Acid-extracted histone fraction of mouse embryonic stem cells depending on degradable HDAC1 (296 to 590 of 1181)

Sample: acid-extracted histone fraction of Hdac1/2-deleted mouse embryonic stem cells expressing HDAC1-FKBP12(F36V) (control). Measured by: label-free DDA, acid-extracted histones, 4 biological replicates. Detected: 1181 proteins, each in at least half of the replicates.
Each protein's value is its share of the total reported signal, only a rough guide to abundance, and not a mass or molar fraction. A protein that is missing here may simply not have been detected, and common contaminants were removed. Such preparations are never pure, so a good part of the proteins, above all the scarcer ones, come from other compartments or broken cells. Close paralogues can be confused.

296. Vimentin (Vim) [220 ppm]
297. Protein SET (Set) [220 ppm]
298. Nuclear mitotic apparatus protein 1 (Numa1) [220 ppm]
299. Polyadenylate-binding protein (Pabpc4) [220 ppm]
300. Nuclear ubiquitous casein and cyclin-dependent kinase substrate 1 (Nucks1) [220 ppm]
301. Active regulator of SIRT1 (Rps19bp1) [220 ppm]
302. Protein disulfide-isomerase A3 (Pdia3) [220 ppm]
303. RNA-splicing ligase RtcB homolog (Rtcb) [220 ppm]
304. H/ACA ribonucleoprotein complex subunit DKC1 (Dkc1) [220 ppm]
305. 14-3-3 protein gamma (Ywhag) [220 ppm]
306. L-lactate dehydrogenase A chain (Ldha) [220 ppm]
307. Testis-specific gene 10 protein (Tsga10) [220 ppm]
308. Splicing factor 3B subunit 1 (Sf3b1) [210 ppm]
309. Nuclear pore complex protein Nup107 (Nup107) [210 ppm]
310. BPTF-associated chromatin complex component 1 (Bacc1) [210 ppm]
311. Ribosomal RNA processing protein 36 homolog (Rrp36) [210 ppm]
312. T-complex protein 1 subunit beta (Cct2) [200 ppm]
313. Coiled-coil domain-containing protein 124 (Ccdc124) [200 ppm]
314. Probable ATP-dependent RNA helicase DDX6 (Ddx6) [200 ppm]
315. AP-2 complex subunit beta (Ap2b1) [200 ppm]
316. Ribosomal RNA small subunit methyltransferase NEP1 (Emg1) [200 ppm]
317. Large ribosomal subunit protein eL34 (Rpl34) [200 ppm]
318. Nuclear migration protein nudC (Nudc) [190 ppm]
319. SNW domain-containing protein 1 (Snw1) [190 ppm]
320. U6 snRNA-associated Sm-like protein LSm4 (Lsm4) [190 ppm]
321. Eukaryotic translation initiation factor 4 gamma 1 (Eif4g1) [190 ppm]
322. Peroxiredoxin-2 (Prdx2) [180 ppm]
323. DNA repair nuclease/redox regulator APEX1 (Apex1) [180 ppm]
324. Histone H2B type 1-A (H2bc1) [180 ppm]
325. Transcription intermediary factor 1-beta (Trim28) [180 ppm]
326. Chromobox protein homolog 5 (Cbx5) [180 ppm]
327. Probable U3 small nucleolar RNA-associated protein 11 (Utp11) [180 ppm]
328. Heterogeneous nuclear ribonucleoprotein D0 (Hnrnpd) [170 ppm]
329. LIM domain and actin-binding protein 1 (Lima1) [170 ppm]
330. Elongation factor 1-gamma (Eef1g) [170 ppm]
331. T-complex protein 1 subunit delta (Cct4) [170 ppm]
332. Large ribosomal subunit protein eL29 (Rpl29) [170 ppm]
333. Translationally-controlled tumor protein (Tpt1) [170 ppm]
334. Y-box-binding protein 3 (Ybx3) [170 ppm]
335. Transgelin-2 (Tagln2) [170 ppm]
336. THO complex subunit 1 (Thoc1) [170 ppm]
337. Survival of motor neuron-related-splicing factor 30 (Smndc1) [170 ppm]
338. EF-hand domain-containing protein D2 (Efhd2) [160 ppm]
339. H/ACA ribonucleoprotein complex subunit 3 (Nop10) [160 ppm]
340. MISP family member 3 (Misp3) [160 ppm]
341. H1 histone family, member X (H1f10) [160 ppm]
342. Zinc finger CCCH domain-containing protein 14 (Zc3h14) [160 ppm]
343. RNA-binding protein FUS (Fus) [160 ppm]
344. Insulin-like growth factor 2 mRNA-binding protein 3 (Igf2bp3) [160 ppm]
345. Heterogeneous nuclear ribonucleoprotein A0 (Hnrnpa0) [160 ppm]
346. pre-rRNA 2'-O-ribose RNA methyltransferase FTSJ3 (Ftsj3) [160 ppm]
347. Non-POU domain-containing octamer-binding protein (Nono) [160 ppm]
348. RNA-binding protein FXR1 (Fxr1) [160 ppm]
349. Mitochondrial import inner membrane translocase subunit Tim8 A (Timm8a1) [160 ppm]
350. Spindlin-1 (Spin1) [160 ppm]
351. Polyadenylate-binding protein 2 (Pabpn1) [160 ppm]
352. Transcription factor AP-2 gamma (Tfap2c) [160 ppm]
353. Phosphoglycerate mutase 1 (Pgam1) [150 ppm]
354. 14-3-3 protein eta (Ywhah) [150 ppm]
355. Protein max (Max) [150 ppm]
356. Chromobox protein homolog 1 (Cbx1) [150 ppm]
357. Protein LLP homolog (Llph) [150 ppm]
358. Nuclear autoantigenic sperm protein (Nasp) [150 ppm]
359. Eukaryotic translation initiation factor 2 subunit 3, X-linked (Eif2s3x/Eif2s3y) [150 ppm]
360. Neuroguidin (Ngdn) [150 ppm]
361. Alpha-actinin-1 (Actn1) [140 ppm]
362. Lupus La protein homolog (Ssb) [140 ppm]
363. Core histone macro-H2A.2 (Macroh2a2) [140 ppm]
364. Large ribosomal subunit protein eL33 (Rpl35a) [140 ppm]
365. RuvB-like 2 (Ruvbl2) [140 ppm]
366. Myosin-9 (Myh9) [140 ppm]
367. T-complex protein 1 subunit alpha (Tcp1) [140 ppm]
368. Histone H1t (H1-6) [140 ppm]
369. Replication factor C subunit 4 (Rfc4) [140 ppm]
370. Pumilio homolog 3 (Pum3) [140 ppm]
371. 28 kDa heat- and acid-stable phosphoprotein (Pdap1) [140 ppm]
372. Nucleolar protein 58 (Nop58) [140 ppm]
373. B-cell CLL/lymphoma 7 protein family member C (Bcl7c) [130 ppm]
374. Pre-mRNA-splicing regulator WTAP (Wtap) [130 ppm]
375. Dynein light chain 2, cytoplasmic (Dynll2) [130 ppm]
376. Splicing factor 45 (Rbm17) [130 ppm]
377. BUB3-interacting and GLEBS motif-containing protein ZNF207 (Znf207) [130 ppm]
378. Large ribosomal subunit protein uL18 (Rpl5) [130 ppm]
379. Nuclear pore complex protein Nup93 (Nup93) [130 ppm]
380. Importin-5 (Ipo5) [130 ppm]
381. Large ribosomal subunit protein eL15 (Rpl15) [130 ppm]
382. Uncharacterized protein C11orf98 homolog (Gm49416) [120 ppm]
383. ATP-dependent RNA helicase DDX39A (Ddx39a) [120 ppm]
384. Large ribosomal subunit protein P1 (Rplp1) [120 ppm]
385. Heterogeneous nuclear ribonucleoproteins A2/B1 (Hnrnpa2b1) [120 ppm]
386. 26S proteasome non-ATPase regulatory subunit 2 (Psmd2) [120 ppm]
387. DNA-directed RNA polymerases I, II, and III subunit RPABC3 (Polr2h) [120 ppm]
388. Laminin subunit alpha-1 (Lama1) [120 ppm]
389. Stress-induced-phosphoprotein 1 (Stip1) [120 ppm]
390. Nucleoside diphosphate kinase B (Nme2/Nme1) [120 ppm]
391. Tropomyosin alpha-3 chain (Tpm3) [120 ppm]
392. RNA 3'-terminal phosphate cyclase-like protein (Rcl1) [120 ppm]
393. Ribosome biogenesis protein NSA2 homolog (Nsa2) [120 ppm]
394. Nucleolar protein 56 (Nop56) [120 ppm]
395. E3 ubiquitin-protein ligase TRIP12 (Trip12) [120 ppm]
396. Brain acid soluble protein 1 (Basp1) [120 ppm]
397. 14-3-3 protein beta/alpha (Ywhab) [110 ppm]
398. Laminin subunit gamma-1 (Lamc1) [110 ppm]
399. WD repeat-containing protein 43 (Wdr43) [110 ppm]
400. T-complex protein 1 subunit zeta (Cct6a) [110 ppm]
401. Heterochromatin protein 1-binding protein 3 (Hp1bp3) [110 ppm]
402. Coiled-coil domain-containing protein 137 (Ccdc137) [110 ppm]
403. RNA-binding protein 28 (Rbm28) [110 ppm]
404. Myosin-10 (Myh10) [110 ppm]
405. Protein mago nashi homolog 2 (Magohb/Magoh) [110 ppm]
406. Splicing factor 3B subunit 6 (Sf3b6) [110 ppm]
407. Splicing factor 3B subunit 2 (Sf3b2) [110 ppm]
408. Mitochondrial import inner membrane translocase subunit Tim13 (Timm13) [100 ppm]
409. Heterogeneous nuclear ribonucleoprotein L (Hnrnpl) [100 ppm]
410. Elongation factor 1-beta (Eef1b) [100 ppm]
411. 26S proteasome non-ATPase regulatory subunit 11 (Psmd11) [100 ppm]
412. Zinc finger protein 593 (Znf593) [100 ppm]
413. Cyclic AMP-dependent transcription factor ATF-2 (Atf2) [100 ppm]
414. Stathmin (Stmn1) [100 ppm]
415. 26S proteasome non-ATPase regulatory subunit 7 (Psmd7) [100 ppm]
416. Elongation factor 1-delta (Eef1d) [100 ppm]
417. T-complex protein 1 subunit eta (Cct7) [99 ppm]
418. S-phase kinase-associated protein 1 (Skp1) [97 ppm]
419. Non-selective voltage-gated ion channel VDAC2 (Vdac2) [97 ppm]
420. Poly(rC)-binding protein 3 (Pcbp3) [96 ppm]
421. T-complex protein 1 subunit epsilon (Cct5) [95 ppm]
422. Probable ATP-dependent RNA helicase DDX5 (Ddx5) [94 ppm]
423. Eukaryotic initiation factor 4A-III (Eif4a3) [93 ppm]
424. Clathrin light chain A (Clta) [93 ppm]
425. Cyclin-dependent kinase 2-associated protein 1 (Cdk2ap1) [92 ppm]
426. Ubiquitin-like protein NEDD8 (Nedd8) [92 ppm]
427. TAR DNA-binding protein 43 (Tardbp) [91 ppm]
428. FMR1-interacting protein NUFIP2 (Nufip2) [89 ppm]
429. Pinin (Pnn) [88 ppm]
430. Ubiquitin-associated protein 2-like (Ubap2l) [88 ppm]
431. Profilin-1 (Pfn1) [88 ppm]
432. Transcription factor MafG (Mafg) [88 ppm]
433. RNA-binding protein with serine-rich domain 1 (Rnps1) [87 ppm]
434. Heterogeneous nuclear ribonucleoprotein F (Hnrnpf) [87 ppm]
435. High mobility group protein B3 (Hmgb3) [87 ppm]
436. Small nuclear ribonucleoprotein F (Snrpf) [87 ppm]
437. Vesicle-associated membrane protein-associated protein A (Vapa) [86 ppm]
438. Protein FAM32A (Fam32a) [86 ppm]
439. ATP synthase peripheral stalk subunit OSCP, mitochondrial (Atp5po) [85 ppm]
440. Probable ATP-dependent RNA helicase DDX56 (Ddx56) [85 ppm]
441. p21-activated protein kinase-interacting protein 1 (Pak1ip1) [84 ppm]
442. Bromodomain-containing protein 4 (Brd4) [82 ppm]
443. U6 snRNA-associated Sm-like protein LSm6 (Lsm6) [82 ppm]
444. Dr1-associated corepressor (Drap1) [82 ppm]
445. Thymosin beta-4 (Tmsb4x) [81 ppm]
446. Glycogen phosphorylase, brain form (Pygb) [81 ppm]
447. Sal-like protein 4 (Sall4) [81 ppm]
448. Replication factor C subunit 2 (Rfc2) [80 ppm]
449. Large ribosomal subunit protein uL16 (Rpl10/Rpl10l) [80 ppm]
450. Jupiter microtubule associated homolog 2 (Jpt2) [80 ppm]
451. High mobility group protein HMGI-C (Hmga2) [80 ppm]
452. Eukaryotic translation initiation factor 3 subunit F (Eif3f) [79 ppm]
453. 26S proteasome non-ATPase regulatory subunit 6 (Psmd6) [79 ppm]
454. Transitional endoplasmic reticulum ATPase (Vcp) [79 ppm]
455. Ubiquitin carboxyl-terminal hydrolase 39 (Usp39) [78 ppm]
456. Allograft inflammatory factor 1-like (Aif1l) [77 ppm]
457. Mediator of DNA damage checkpoint protein 1 (Mdc1) [77 ppm]
458. MHC class II regulatory factor RFX1 (Rfx1) [77 ppm]
459. Protein LSM12 (Lsm12) [75 ppm]
460. Zinc finger protein 185 (Zfp185) [75 ppm]
461. Coronin-1C (Coro1c) [75 ppm]
462. Protein IWS1 homolog (Iws1) [74 ppm]
463. Rho GDP-dissociation inhibitor 1 (Arhgdia) [74 ppm]
464. Nurim (Nrm) [73 ppm]
465. C-1-tetrahydrofolate synthase, cytoplasmic (Mthfd1) [73 ppm]
466. Acyl-CoA-binding protein (Dbi) [73 ppm]
467. Serine/arginine-rich splicing factor 5 (Srsf5) [73 ppm]
468. DNA topoisomerase 2-alpha (Top2a) [73 ppm]
469. LINE-1 type transposase domain-containing protein 1 (L1td1) [73 ppm]
470. U6 snRNA-associated Sm-like protein LSm2 (Lsm2) [72 ppm]
471. Ataxin-10 (Atxn10) [71 ppm]
472. Large ribosomal subunit protein eL43 (Rpl37a) [71 ppm]
473. Ribonuclease P protein subunit p30 (Rpp30) [71 ppm]
474. AP-2 complex subunit alpha-2 (Ap2a2) [70 ppm]
475. Transcription elongation factor A protein 1 (Tcea1) [70 ppm]
476. Signal recognition particle 14 kDa protein (Srp14) [70 ppm]
477. Proteasome subunit alpha type-7 (Psma7/Psma8) [69 ppm]
478. Eukaryotic translation initiation factor 4E (Eif4e) [69 ppm]
479. SOSS complex subunit C (Inip) [68 ppm]
480. Programmed cell death protein 5 (Pdcd5) [68 ppm]
481. c-Myc-binding protein (Mycbp) [67 ppm]
482. Small ribosomal subunit protein mS37 (Chchd1) [67 ppm]
483. Transcription factor JunD (Jund) [67 ppm]
484. 60S ribosome subunit biogenesis protein NIP7 homolog (Nip7) [66 ppm]
485. mRNA-decapping enzyme 1A (Dcp1a) [66 ppm]
486. Microtubule-associated protein 4 (Map4) [66 ppm]
487. Centrin-2 (Cetn2) [65 ppm]
488. Regulation of nuclear pre-mRNA domain-containing protein 1B (Rprd1b) [65 ppm]
489. Protein CDV3 (Cdv3) [64 ppm]
490. Transcription factor MafF (Maff) [64 ppm]
491. Transcription and mRNA export factor ENY2 (Eny2) [64 ppm]
492. D-3-phosphoglycerate dehydrogenase (Phgdh) [63 ppm]
493. Tubulin beta-4B chain (Tubb4b/Tubb4a) [62 ppm]
494. Ribosome biogenesis protein NOP53 (Nop53) [62 ppm]
495. WD repeat-containing protein 5 (Wdr5) [62 ppm]
496. Replication factor C subunit 5 (Rfc5) [62 ppm]
497. U4/U6 small nuclear ribonucleoprotein Prp31 (Prpf31) [62 ppm]
498. Partner of Y14 and mago (Pym1) [61 ppm]
499. Copper transport protein ATOX1 (Atox1) [60 ppm]
500. Sororin (Cdca5) [59 ppm]
501. Macrophage migration inhibitory factor (Mif) [59 ppm]
502. AT-rich interactive domain-containing protein 1A (Arid1a) [59 ppm]
503. Craniofacial development protein 1 (Cfdp1) [59 ppm]
504. Nucleoporin 205 (Nup205) [58 ppm]
505. DNA damage-binding protein 1 (Ddb1) [58 ppm]
506. Eukaryotic translation initiation factor 4 gamma 2 (Eif4g2) [58 ppm]
507. DNA replication licensing factor MCM7 (Mcm7) [58 ppm]
508. Bifunctional phosphoribosylaminoimidazole carboxylase/phosphoribosylaminoimidazole succinocarboxamide synthetase (Paics) [57 ppm]
509. Lysine-rich nucleolar protein 1 (Knop1) [57 ppm]
510. Ran-specific GTPase-activating protein (Ranbp1) [56 ppm]
511. Vigilin (Hdlbp) [56 ppm]
512. Heterogeneous nuclear ribonucleoprotein M (Hnrnpm) [56 ppm]
513. ADP-ribosylation factor 3 (Arf3/Arf1) [55 ppm]
514. PIN2/TERF1-interacting telomerase inhibitor 1 (Pinx1) [55 ppm]
515. Nucleolar protein 9 (Nop9) [55 ppm]
516. Solute carrier family 25 member 3 (Slc25a3) [53 ppm]
517. Histone-binding protein RBBP4 (Rbbp4) [52 ppm]
518. Transcription elongation factor A protein 3 (Tcea3) [52 ppm]
519. RNA-binding protein 14 (Rbm14) [52 ppm]
520. Large ribosomal subunit protein eL42 (Rpl36a) [52 ppm]
521. Importin-7 (Ipo7) [52 ppm]
522. NTF2-related export protein 1 (Nxt1) [52 ppm]
523. Bifunctional methylenetetrahydrofolate dehydrogenase/cyclohydrolase, mitochondrial (Mthfd2) [51 ppm]
524. Amino acid transporter heavy chain SLC3A2 (Slc3a2) [51 ppm]
525. Zinc finger protein 346 (Znf346) [51 ppm]
526. WD40 repeat-containing protein SMU1 (Smu1) [51 ppm]
527. DnaJ homolog subfamily C member 9 (Dnajc9) [51 ppm]
528. WD repeat-containing protein 18 (Wdr18) [51 ppm]
529. Mortality factor 4-like protein 2 (Morf4l2) [50 ppm]
530. 26S proteasome non-ATPase regulatory subunit 1 (Psmd1) [50 ppm]
531. F-box only protein 28 (Fbxo28) [50 ppm]
532. MARCKS-related protein (Marcksl1) [50 ppm]
533. Protein PRRC2C (Prrc2c) [49 ppm]
534. Phosphatidylethanolamine-binding protein 1 (Pebp1) [49 ppm]
535. Transcriptional repressor p66-beta (Gatad2b) [49 ppm]
536. Transketolase (Tkt) [49 ppm]
537. Serine-threonine kinase receptor-associated protein (Strap) [49 ppm]
538. Alkaline phosphatase, tissue-nonspecific isozyme (Alpl) [48 ppm]
539. Poly(U)-binding-splicing factor PUF60 (Puf60) [48 ppm]
540. DNA polymerase epsilon subunit 3 (Pole3) [48 ppm]
541. AHNAK nucleoprotein (desmoyokin) (Ahnak) [47 ppm]
542. Heterogeneous nuclear ribonucleoprotein Q (Syncrip) [47 ppm]
543. Arginine and glutamate-rich protein 1 (Arglu1) [47 ppm]
544. Transcription initiation factor TFIID subunit 9 (Taf9) [47 ppm]
545. Eukaryotic translation initiation factor 3 subunit I (Eif3i) [47 ppm]
546. RNA binding motif protein, X-linked-like-1 (Rbmxl1/Rbmx) [47 ppm]
547. Tropomodulin-3 (Tmod3) [47 ppm]
548. Eukaryotic translation initiation factor 3 subunit E (Eif3e) [46 ppm]
549. U2 snRNP-associated SURP motif-containing protein (U2surp) [46 ppm]
550. Host cell factor 1 (Hcfc1) [46 ppm]
551. Serine/arginine-rich splicing factor 3 (Srsf3) [45 ppm]
552. G2/mitotic-specific cyclin-B1 (Ccnb1) [45 ppm]
553. Protein cordon-bleu (Cobl) [45 ppm]
554. Thyroid hormone receptor-associated protein 3 (Thrap3) [45 ppm]
555. Actin-related protein 2/3 complex subunit 4 (Arpc4) [45 ppm]
556. Trifunctional purine biosynthetic protein adenosine-3 (Gart) [45 ppm]
557. Nuclear transport factor 2 (Nutf2) [44 ppm]
558. Nucleosome assembly protein 1-like 1 (Nap1l1) [44 ppm]
559. Ribosomal protein eL22-like 1 (Rpl22l1) [44 ppm]
560. Inosine-5'-monophosphate dehydrogenase 2 (Impdh2) [44 ppm]
561. Developmentally-regulated GTP-binding protein 1 (Drg1) [44 ppm]
562. Cleavage and polyadenylation specificity factor subunit 5 (Nudt21) [44 ppm]
563. Methyl-CpG-binding domain protein 3 (Mbd3) [44 ppm]
564. ATP-dependent RNA helicase DDX3X (Ddx3x/D1Pas1/Ddx3y) [43 ppm]
565. 3-hydroxyacyl-CoA dehydrogenase type-2 (Hsd17b10) [43 ppm]
566. Radixin (Rdx) [43 ppm]
567. Triosephosphate isomerase (Tpi1) [43 ppm]
568. Histone H2A (H2ac1) [42 ppm]
569. Something about silencing protein 10 (Utp3) [42 ppm]
570. RNA-binding protein with multiple splicing (Rbpms) [42 ppm]
571. Death-inducer obliterator 1 (Dido1) [42 ppm]
572. THO complex subunit 7 homolog (Thoc7) [42 ppm]
573. Transaldolase (Taldo1) [41 ppm]
574. Protein Dr1 (Dr1) [41 ppm]
575. Microtubule-associated protein RP/EB family member 1 (Mapre1) [41 ppm]
576. Peptidyl-prolyl cis-trans isomerase NIMA-interacting 4 (Pin4) [40 ppm]
577. Pleiotropic regulator 1 (Plrg1) [40 ppm]
578. Cathepsin D (Ctsd) [40 ppm]
579. 26S proteasome non-ATPase regulatory subunit 13 (Psmd13) [40 ppm]
580. Importin subunit alpha-4 (Kpna3) [40 ppm]
581. DnaJ homolog subfamily C member 17 (Dnajc17) [40 ppm]
582. Serine and arginine-rich-splicing factor 11 (Srsf11) [40 ppm]
583. Large ribosomal subunit protein eL20 (Rpl18a) [40 ppm]
584. La-related protein 4 (Larp4) [40 ppm]
585. Charged multivesicular body protein 4b (Chmp4b) [40 ppm]
586. DNA-directed RNA polymerase I subunit RPA34 (Polr1g) [40 ppm]
587. RNA-binding protein 8A (Rbm8a) [40 ppm]
588. E3 ubiquitin-protein ligase RING2 (Rnf2) [39 ppm]
589. U3 small nucleolar RNA-interacting protein 2 (Rrp9) [39 ppm]
590. Histone deacetylase complex subunit SAP130 (Sap130) [39 ppm]